# PLEOSDRAFT_1034023 (Aldo_ket_red domain-containing protein) in Pleurotus ostreatus [A0A067P088]

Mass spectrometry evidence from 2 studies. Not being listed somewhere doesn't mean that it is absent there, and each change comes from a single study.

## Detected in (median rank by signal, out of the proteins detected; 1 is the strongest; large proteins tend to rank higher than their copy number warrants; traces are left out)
- cultured cells | no. 1100 of 3500 (2 studies, 84 to 2200)

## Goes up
- xylose only vs glucose only as carbon source [Pleurotus ostreatus mycelium grown in submerged culture]: 2.4x (n=2)
- 70% glucose/30% xylose vs glucose only as carbon source [Pleurotus ostreatus mycelium grown in submerged culture]: 1.5x (n=2)
- 30% glucose/70% xylose vs glucose only as carbon source [Pleurotus ostreatus mycelium grown in submerged culture]: 1.6x (n=2)